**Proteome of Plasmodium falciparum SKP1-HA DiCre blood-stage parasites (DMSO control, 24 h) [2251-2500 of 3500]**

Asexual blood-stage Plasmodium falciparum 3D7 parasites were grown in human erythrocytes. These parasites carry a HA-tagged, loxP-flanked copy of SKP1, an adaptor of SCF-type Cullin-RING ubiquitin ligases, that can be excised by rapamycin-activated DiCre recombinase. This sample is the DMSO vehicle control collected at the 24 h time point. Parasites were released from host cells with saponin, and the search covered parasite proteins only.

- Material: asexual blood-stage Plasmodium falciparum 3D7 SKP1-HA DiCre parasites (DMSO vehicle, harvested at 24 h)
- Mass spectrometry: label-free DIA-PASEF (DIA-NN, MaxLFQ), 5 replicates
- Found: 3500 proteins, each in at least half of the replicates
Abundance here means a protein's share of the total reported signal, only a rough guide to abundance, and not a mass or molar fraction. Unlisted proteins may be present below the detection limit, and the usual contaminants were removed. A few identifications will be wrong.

Spindle pole body protein, putative (PF3D7_0303500) [O97225]: 35 ppm; Uncharacterized protein (PF3D7_1122700) [Q8IID6]: 35 ppm; RNA helicase (PF3D7_1364300) [A0A5K1K9B8]: 35 ppm; Phd finger protein, putative (PF3D7_0310200) [O77336]: 35 ppm; Uncharacterized protein (PF3D7_1025900) [A0A143ZYA5]: 35 ppm; Uncharacterized protein (PF3D7_1469800) [Q8IKD9]: 35 ppm; Ras-related protein Rab-5B (RAB5b) [Q76NM7]: 35 ppm; DNA/RNA-binding protein KIN17, putative (PF3D7_1467500) [Q8IKG2]: 35 ppm; Uncharacterized protein (PF3D7_0810700) [A0A143ZWS9]: 35 ppm; Rifin (PF3D7_0732200) [Q8IBE4]: 35 ppm; Shewanella-like protein phosphatase 2 (PF3D7_1206000) [Q8I5Y5]: 35 ppm; Deoxyhypusine hydroxylase (PF3D7_1302600) [Q8I701]: 35 ppm; Pyruvate dehydrogenase E1 component subunit alpha (PF3D7_1124500) [Q8IIB8]: 35 ppm; RING-type E3 ubiquitin transferase (PF3D7_0314700) [O97260]: 35 ppm; Uncharacterized protein (PF3D7_1251400) [Q8I4S0]: 34 ppm; CSC1-like protein, putative (PF3D7_1250200) [Q8I4T2]: 34 ppm; Uncharacterized protein (PF3D7_0509300) [A0A5K1K9E3]: 34 ppm.
Uncharacterized protein (PF3D7_1435600) [Q8ILA8]: 34 ppm; Sodium/hydrogen exchanger (PF3D7_1303500) [Q8IET0]: 34 ppm; Serine/threonine protein kinase, putative (PF3D7_1450000) [Q8IKX5]: 34 ppm; Uncharacterized protein (PF3D7_0930800) [C0H577]: 34 ppm; Regulator of chromosome condensation, putative (PF3D7_0403100) [Q8I1Z9]: 34 ppm; Condensin complex subunit 1, putative (PF3D7_1403100) [C6S3H2]: 34 ppm; Ribosome-recycling factor (PF3D7_0208600) [O96173]: 34 ppm; Cyclin-dependent kinase 2 homolog (PF3D7_1337100) [Q8IDW1]: 34 ppm; Fam-a protein (PF3D7_1463500) [Q8IKK1]: 34 ppm; Ribosome maturation protein SBDS, putative (PF3D7_1410900) [Q8ILY6]: 34 ppm; Fe-S cluster assembly protein, putative (PF3D7_1128500) [Q8II78]: 34 ppm; Type I signal peptidase (PF3D7_1320400) [A0A5K1K8B7]: 34 ppm; DNA-directed RNA polymerase III subunit RPC5, putative (PF3D7_1458800) [Q8IKP3]: 34 ppm; PUB domain-containing protein, putative (PF3D7_1304400) [Q8IES1]: 34 ppm; Ubiquitin (PF3D7_0815700) [C0H4U7]: 34 ppm; Uncharacterized protein (PF3D7_0912000) [Q8I332]: 34 ppm; Pfmc-2TM Maurer's cleft two transmembrane protein (PF3D7_0222100) [O96287]: 34 ppm.
ATP-dependent Clp protease proteolytic subunit (PF3D7_0307400) [O97252]: 34 ppm; Uncharacterized protein (PF3D7_1023000) [Q8IJH5]: 34 ppm; Putative mitoferrin (PF3D7_0905200) [Q8I397]: 34 ppm; Uncharacterized protein (PF3D7_1111700) [Q8IIP6]: 34 ppm; U4/U6.U5 small nuclear ribonucleoprotein, putative (PF3D7_0818000) [C0H4V5]: 34 ppm; HSP20-like chaperone, putative (PF3D7_1472800) [Q8IKB0]: 34 ppm; DNA topoisomerase 2 (PF3D7_1239500) [Q8I528]: 34 ppm; Protein disulfide-isomerase (PF3D7_1472600) [Q8IKB2]: 34 ppm; Poly(A) polymerase (PF3D7_0625600) [C6KT92]: 33 ppm; Inner membrane complex protein 1f, putative (PF3D7_1351700) [A0A5K1K988]: 33 ppm; Uncharacterized protein (PF3D7_1216400) [Q8I5P3]: 33 ppm; Tetratricopeptide repeat protein, putative (PF3D7_0720900) [A0A143ZWF7]: 33 ppm; Uncharacterized protein (PF3D7_1368300) [C0H5L3]: 33 ppm; Zinc finger protein, putative (PF3D7_0420000) [Q8I1N9]: 33 ppm; Protein kinase, putative (PF3D7_0926100) [Q8I2P8]: 33 ppm; GRAM domain-containing protein (PF3D7_0803600.1) [A0A146M1U1]: 33 ppm; Glutamate dehydrogenase (PF3D7_1430700) [Q8ILF7]: 33 ppm.
DNA 5'-3' helicase (PF3D7_0934100) [Q8I2H7]: 33 ppm; non-specific serine/threonine protein kinase (PF3D7_1121900) [Q8IIE7]: 33 ppm; Zinc finger protein, putative (PF3D7_0308100) [O77322]: 33 ppm; ATP-dependent RNA helicase DBP8, putative (PF3D7_1332700) [Q8IE01]: 33 ppm; tRNA:m(4)X modification enzyme TRM13 (PF3D7_1130600) [Q8II58]: 33 ppm; Asparagine-rich antigen Pfa35-2 (PF3D7_0105700) [Q8I284]: 33 ppm; Swt1-like HEPN domain-containing protein (PF3D7_1364000) [A0A5K1K9G3]: 33 ppm; Cold-shock protein, putative (PF3D7_0109600) [Q8I248]: 33 ppm; ES2 protein, putative (PF3D7_1110900) [Q8IIQ3]: 33 ppm; BAP29/BAP31 transmembrane domain-containing protein (PF3D7_1248300) [A0A144A4T5]: 33 ppm; Cyclic amine resistance locus protein (PF3D7_0321900) [C0H483]: 33 ppm; Iron-sulfur cluster assembly protein SufC (SufC) [Q8ILW0]: 33 ppm; COBW domain-containing protein 1, putative (PF3D7_1405500) [Q8IM39]: 33 ppm; AMP deaminase (PF3D7_1329400) [Q8IE53]: 33 ppm; Uncharacterized protein (PF3D7_0524300) [Q8I3M2]: 33 ppm; Uncharacterized protein (PF3D7_0219900) [O96274]: 33 ppm; Regulator of initiation factor 2 (eIF2) (PF3D7_0322400) [C0H485]: 33 ppm.
MtN3-like protein (PF3D7_0216600) [O96245]: 33 ppm; Uncharacterized protein (PF3D7_0111600) [Q8I230]: 33 ppm; DNA 3'-5' helicase (PF3D7_0918600) [Q8I2W7]: 33 ppm; Potassium channel K1 (K1) [Q8I5E6]: 33 ppm; Uncharacterized protein (PF3D7_1315500) [Q8IEF9]: 32 ppm; PITH domain-containing protein, putative (PF3D7_1330000.1) [Q8IE26]: 32 ppm; Cytochrome c, putative (PF3D7_1311700) [Q8I6T6]: 32 ppm; RNA-binding protein, putative (PF3D7_0603100) [C6KSN1]: 32 ppm; GPN-loop GTPase 2 (PF3D7_0917700) [Q8I2X6]: 32 ppm; Uncharacterized protein (PF3D7_0416900) [C0H4A9]: 32 ppm; Uncharacterized protein (PF3D7_1358400) [A0A5K1K9A9]: 32 ppm; Uncharacterized protein (PF3D7_0217600) [O96256]: 32 ppm; Regulator of chromosome condensation, putative (PF3D7_0418600) [Q8I1Q1]: 32 ppm; Ubiquitin-activating enzyme (PF3D7_1333200) [Q8IDZ6]: 32 ppm; Dolichyl-diphosphooligosaccharide--protein glycosyltransferase 48 kDa subunit (PF3D7_0919600) [Q8I2V7]: 32 ppm; RED-like protein, putative (PF3D7_1306800) [Q8IEP7]: 32 ppm; Large ribosomal subunit protein uL3c (PF3D7_0918200.1) [C0H543]: 32 ppm.
DNA-3-methyladenine glycosylase II (PF3D7_1467100) [Q8IKG6]: 32 ppm; Zinc transporter ZIP1 (ZIP1) [C6KST8]: 32 ppm; General stress protein FMN-binding split barrel domain-containing protein (PF3D7_1246700) [Q8I4W5]: 32 ppm; RNA and export factor binding protein, putative (PF3D7_0615700) [C6KSZ8]: 32 ppm; Protein phosphatase (PF3D7_1009600) [A0A143ZY63]: 32 ppm; RNA-binding protein, putative (PF3D7_0205700.2) [A0A143ZWH6]: 32 ppm; Uncharacterized protein (PF3D7_1104300) [Q8IIV9]: 32 ppm; Pre-mRNA-splicing factor SLU7 (PF3D7_0610100) [C6KSU8]: 32 ppm; Pre-rRNA-processing protein ESF2, putative (PF3D7_0720100) [Q8IBQ1]: 32 ppm; Major facilitator superfamily domain-containing protein, putative (PF3D7_1428200) [Q8ILI3]: 32 ppm; 2-(3-amino-3-carboxypropyl)histidine synthase subunit 1 (PF3D7_1413800) [Q8ILV7]: 32 ppm; Regulator of chromosome condensation-PP1-interacting protein (PF3D7_0919900) [Q8I2V4]: 31 ppm; Uncharacterized protein (PF3D7_0604000) [C6KSN8]: 31 ppm; Tetratricopeptide repeat protein, putative (PF3D7_0213500) [O96215]: 31 ppm; Chromatin assembly factor 1 subunit B, putative (PF3D7_1329300) [Q8IE52]: 31 ppm; Uncharacterized protein (PF3D7_0608900) [C6KST6]: 31 ppm; CDGSH iron-sulfur domain-containing protein, putative (PF3D7_1022900) [Q8IJH6]: 31 ppm.
Uncharacterized protein PF3D7_1404800 (PF14_0045) [Q8IM46]: 31 ppm; Uncharacterized protein (PF3D7_0304900) [Q9NLB6]: 31 ppm; Uncharacterized protein (PF3D7_0727600) [A0A146M1S3]: 31 ppm; SNARE protein, putative (PF3D7_1320500) [C0H5C6]: 31 ppm; GTP-binding protein, putative (PF3D7_1352000) [A0A5K1K8H4]: 31 ppm; Uncharacterized protein (PF3D7_0703200) [Q8IC38]: 31 ppm; non-specific serine/threonine protein kinase (PF3D7_1039000) [Q8IJ21]: 31 ppm; Stromal-processing peptidase, putative (PF3D7_1440200) [Q8IL67]: 31 ppm; Uncharacterized protein (PF3D7_1014900) [Q8IJP6]: 31 ppm; Syntaxin, Qa-SNARE family (PF3D7_1432000) [Q8ILE4]: 31 ppm; Uncharacterized protein (PF3D7_1024500) [Q8IJG0]: 31 ppm; glutamine--fructose-6-phosphate transaminase (isomerizing) (PF3D7_1025100) [Q8IJF3]: 31 ppm; Uncharacterized membrane protein (PF07_0086) [Q8IBP1]: 31 ppm; Uncharacterized protein (PF3D7_1347900) [A0A5K1K9A2]: 31 ppm; Filament assembling protein, putative (PF3D7_0803200) [Q8IAN2]: 31 ppm; GPI inositol-deacylase (PF3D7_1134500) [Q8II19]: 31 ppm; Uncharacterized protein (PF3D7_0707500) [Q8IC14]: 31 ppm.
AP complex subunit sigma (PF3D7_0217300) [O96254]: 31 ppm; WD repeat-containing protein 79, putative (PF3D7_1467200) [Q8IKG5]: 31 ppm; tRNA guanosine-2'-O-methyltransferase, putative (PF3D7_1343200) [Q8IDQ7]: 31 ppm; B-related factor 1 (PF3D7_1449300.1) [A0A144A465]: 31 ppm; Uncharacterized protein (PF3D7_1129800) [Q8II65]: 31 ppm; Uncharacterized protein (PF3D7_0526800) [Q8I3J7]: 31 ppm; Formin 1 (PF3D7_0530900) [Q8I3F9]: 31 ppm; Uncharacterized protein (PF3D7_0929900) [C0H574]: 31 ppm; MORN repeat-containing protein 1 (PF3D7_1031200) [Q8IJ93]: 31 ppm; Rhomboid-like protease (PF3D7_1411200) [Q8ILY3]: 31 ppm; Uncharacterized protein (PF3D7_0916200) [Q8I2Z0]: 31 ppm; Uncharacterized protein (PF3D7_0406000) [Q8I1W8]: 31 ppm; Basal complex transmembrane protein 2 (PF3D7_0704100) [C0H4K4]: 31 ppm; WD repeat-containing protein, putative (PF3D7_0321800) [O97292]: 31 ppm; Protein kinase, putative (PF3D7_0503500) [Q8I466]: 31 ppm; Plasmodium RESA N-terminal domain-containing protein (PF3D7_1200900) [Q8I636]: 31 ppm; FAD synthase (PF3D7_1015000) [Q8IJP5]: 31 ppm.
PIH1 N-terminal domain-containing protein (PF3D7_1010900) [Q8IJT6]: 30 ppm; Uncharacterized protein (PF3D7_0828900) [Q8IBC0]: 30 ppm; O-phosphoseryl-tRNA(Sec) selenium transferase (PF3D7_1205100) [Q8I5Z4]: 30 ppm; PUB domain-containing protein, putative (PF3D7_1328900) [Q8IE48]: 30 ppm; Mitochondrial carrier protein, putative (PF3D7_0908800) [Q8I364]: 30 ppm; Translation initiation factor eIF2B subunit delta (PF3D7_1013900) [Q8IJQ6]: 30 ppm; Uncharacterized protein (PF3D7_1318300) [Q8IED3]: 30 ppm; Uncharacterized protein (PF3D7_1405000) [Q8IM44]: 30 ppm; Uncharacterized protein (PF3D7_1348600) [A0A5K1K8Z2]: 30 ppm; CWC16 domain-containing protein, putative (PF3D7_1232400) [Q8I598]: 30 ppm; Uncharacterized protein (PF3D7_1419600) [Q8ILQ4]: 30 ppm; EF-hand calcium-binding domain-containing protein, putative (PF3D7_0816400) [C0H4U9]: 30 ppm; Nucleic acid binding protein, putative (PF3D7_0202600.2) [A0A143ZY32]: 30 ppm; NOL1/NOP2/Sun domain family member 4 (PF3D7_1111000) [Q8IIQ2]: 30 ppm; Polyadenylation factor subunit 2, putative (PF3D7_1241100) [Q8I518]: 30 ppm; Uncharacterized protein (PF3D7_1237100) [Q8I552]: 30 ppm; Zinc finger protein, putative (PF3D7_1415900) [Q8ILT7]: 30 ppm.
CDK-activating kinase assembly factor MAT1 (PF3D7_0512300) [Q8I3Y3]: 30 ppm; Esterase, putative (PF3D7_1038900) [Q8IJ22]: 30 ppm; Prefoldin, putative (PF3D7_1107500) [Q8IIS7]: 30 ppm; Protein phosphatase inhibitor 2 (PF3D7_0320000) [C0H480]: 30 ppm; Uncharacterized protein (PF3D7_0922800) [C0H552]: 30 ppm; DNA mismatch repair protein, putative (PF3D7_1405400) [Q8IM40]: 30 ppm; Rifin (PF3D7_0600300) [C6KSK9]: 30 ppm; DNA-directed RNA polymerase III subunit RPC4, putative (PF3D7_1463400) [Q8IKK2]: 30 ppm; FHA domain protein, putative (PF3D7_0909700) [Q8I355]: 30 ppm; Zinc finger protein, putative (PF3D7_1134600) [Q8II18]: 30 ppm; HCNGP-like protein (PF3D7_0502100) [Q8I479]: 30 ppm; Uncharacterized protein (PF3D7_1251800) [Q8I4R6]: 30 ppm; Structural maintenance of chromosomes protein 6, putative (PF3D7_0525200) [Q8I3L3]: 30 ppm; Uncharacterized protein (PF3D7_1327400) [A0A5K1K8S4]: 30 ppm; RING-type E3 ubiquitin transferase (PF3D7_1422500) [Q8ILM8]: 29 ppm; Citrate synthase-like protein, putative (PF3D7_0609200) [C6KST9]: 29 ppm; Uncharacterized protein (PF3D7_0916400) [C0H539]: 29 ppm.
Serine repeat antigen 9 (PF3D7_0902800) [Q8I3C0]: 29 ppm; Protein kinase domain-containing protein (PF3D7_1321100) [C0H5C8]: 29 ppm; CHCH domain-containing protein (PF3D7_1467700) [Q8IKG0]: 29 ppm; Protein SCO1, putative (PF3D7_0708900) [Q8IC00]: 29 ppm; Dual specificity protein phosphatase YVH1 (YVH1) [O77334]: 29 ppm; Acetyl-CoA transporter, putative (PF3D7_1036800) [Q8IJ40]: 29 ppm; ubiquitinyl hydrolase 1 (PF3D7_1226800) [Q8I5F0]: 29 ppm; Telomere repeat-binding zinc finger protein (PF3D7_1209300) [Q7KQK4]: 29 ppm; EELM2 domain-containing protein, putative (PF3D7_1141800) [Q8IHU7]: 29 ppm; Plasmodium RESA N-terminal domain-containing protein (PF3D7_1252700) [Q8I4Q9]: 29 ppm; Inner membrane complex sub-compartment protein 1 (PF3D7_1011000) [Q8IJT5]: 29 ppm; Pfmc-2TM Maurer's cleft two transmembrane protein (PF3D7_1039700) [Q8IJ11]: 29 ppm; Uncharacterized protein (PF3D7_1302900) [Q8IET6]: 29 ppm; Uncharacterized protein (PF3D7_1243400) [Q8I4Z6]: 29 ppm; 2-C-methyl-D-erythritol 4-phosphate cytidylyltransferase, putative (PF3D7_0106900) [Q8I273]: 29 ppm; Uncharacterized protein (PF3D7_0220300) [Q8I654]: 29 ppm; Uncharacterized protein (PF3D7_0910200) [Q8I350]: 29 ppm.
Cytochrome c oxidase subunit ApiCOX19, putative (PF3D7_1402200) [Q8IM67]: 29 ppm; DnaJ protein, putative (PF3D7_1307200) [Q8IEP3]: 29 ppm; Appr-1-p processing domain protein (PF3D7_1448800) [Q8IKY5]: 29 ppm; Monocarboxylate transporter, putative (PF3D7_0210300) [O96186]: 29 ppm; Uncharacterized protein (PF3D7_1415500) [A0A144A1F5]: 29 ppm; Uncharacterized protein (PF3D7_1411100.1) [Q8ILY4]: 29 ppm; Inner membrane complex protein 1e, putative (PF3D7_0304100) [O97229]: 29 ppm; non-specific serine/threonine protein kinase (PF3D7_0102600) [B9ZSH8]: 29 ppm; Uncharacterized protein (PF3D7_0308300) [O77324]: 29 ppm; Uncharacterized protein (PF3D7_1247100) [Q8I4W1]: 29 ppm; RNA-binding protein, putative (PF3D7_0728900) [C0H4P9]: 29 ppm; Uncharacterized protein (PF3D7_1443100) [Q8IL40]: 29 ppm; RNA-binding protein, putative (PF3D7_0811900) [C0H4U1]: 29 ppm; NADPH:adrenodoxin oxidoreductase, mitochondrial (PF3D7_1139700) [Q8IHW9]: 29 ppm; Zinc finger protein, putative (PF3D7_1337400) [A0A5K1K8V2]: 29 ppm; WD repeat-containing protein, putative (PF3D7_1029200) [Q8IJB3]: 28 ppm; Uncharacterized protein (PF3D7_1028600) [Q8IJB8]: 28 ppm.
Protein AMR2 (PF3D7_0518100) [Q8I3S7]: 28 ppm; High mobility group protein B4, putative (PF3D7_1359200) [Q8IDB5]: 28 ppm; Conserved oligomeric Golgi complex subunit 3, putative (PF3D7_1335700) [Q8IDX3]: 28 ppm; Hydrolase, putative (PF3D7_1237400) [Q8I549]: 28 ppm; Thiamine-phosphate synthase, putative (PF3D7_0614000) [C6KSY2]: 28 ppm; NifU-like protein, putative (PF3D7_0930900) [C0H578]: 28 ppm; Uncharacterized protein (PF3D7_0730800.1) [Q8IBF3]: 28 ppm; Plasmodium RESA N-terminal domain-containing protein (PF3D7_1205300) [A0A143ZZL4]: 28 ppm; Ubiquitin-like protein nedd8 homologue, putative (PF3D7_1313000) [Q8IEI4]: 28 ppm; Serine/threonine-protein phosphatase (PF3D7_1423300) [Q8ILL9]: 28 ppm; Iron-sulfur cluster assembly protein SufD (SufD) [Q8IIW9]: 28 ppm; Uncharacterized protein (PF3D7_1338500) [A0A5K1K989]: 28 ppm; 4-hydroxy-3-methylbut-2-en-1-yl diphosphate synthase (ferredoxin), chloroplastic (PF3D7_1022800) [Q8IJH7]: 28 ppm; Uncharacterized protein (PF3D7_0820900) [Q8IB43]: 28 ppm; RNA-binding protein, putative (PF3D7_0416000) [Q8I1S7]: 28 ppm; Peptide deformylase (PF3D7_0907900) [Q8I372]: 28 ppm; Uncharacterized protein (PF3D7_1425300) [A0A144A3H3]: 28 ppm.
rRNA (Cytosine-C(5))-methyltransferase, putative (PF3D7_1020400) [Q8IJJ8]: 28 ppm; Trypsin-like serine protease, putative (PF3D7_0812200) [A0A143ZXD4]: 28 ppm; dolichyl-diphosphooligosaccharide--protein glycotransferase (PF3D7_1116600) [Q8IIK0]: 28 ppm; Cytosolic Fe-S cluster assembly factor NAR1, putative (PF3D7_0614200) [C6KSY3]: 28 ppm; ubiquitinyl hydrolase 1 (PF3D7_1414700) [Q8ILU9]: 28 ppm; Uncharacterized protein (PF3D7_0715200) [Q8IBU8]: 27 ppm; Uncharacterized protein (PF3D7_0604300) [C6KSP1]: 27 ppm; Uncharacterized protein (PF3D7_0730500) [Q8IBF4]: 27 ppm; Uncharacterized protein (PF3D7_1345300) [C0H5H3]: 27 ppm; Uncharacterized protein (MAL7P1.13) [C0H4K2]: 27 ppm; Uncharacterized protein (PF3D7_1021700) [Q8IJI6]: 27 ppm; Uncharacterized protein PF3D7_0207100 (PF3D7_0207100) [O96160]: 27 ppm; Protein AMR3 (PF3D7_1305100) [Q8IER5]: 27 ppm; CCR4 domain-containing protein 1, putative (PF3D7_0519500) [Q8I3R5]: 27 ppm; STEEP1 domain-containing protein (PF3D7_1247200) [Q8I4W0]: 27 ppm; Reticulocyte-binding protein homolog 1 (RH1) [P86148]: 27 ppm; Uncharacterized protein (PF3D7_0321100) [O97287]: 27 ppm.
Uncharacterized protein (PF3D7_1133600) [Q8II29]: 27 ppm; NAA35-like N-terminal domain-containing protein (PF3D7_0911400) [Q8I338]: 27 ppm; histone acetyltransferase (PF3D7_0809200) [Q8IAS8]: 27 ppm; Uncharacterized protein (PF3D7_1428900) [Q8ILH5]: 27 ppm; pyridoxal kinase (PF3D7_0616000) [C6KT01]: 27 ppm; BSD-domain protein, putative (PF3D7_0914900) [Q8I303]: 27 ppm; DNA topoisomerase (ATP-hydrolyzing) (PF3D7_1223300) [Q8I0X3]: 27 ppm; PhIL1 interacting protein PIP3 (PF3D7_1430800) [Q8ILF6]: 27 ppm; Sentrin-specific protease 2, putative (PF3D7_0801700) [C0H4Y4]: 27 ppm; Repetitive organellar protein (ROPE) [O96133]: 27 ppm; RNA-binding protein, putative (PF3D7_1024200) [Q8IJG3]: 27 ppm; Elongation of fatty acids protein (PF3D7_0920000) [C0H545]: 27 ppm.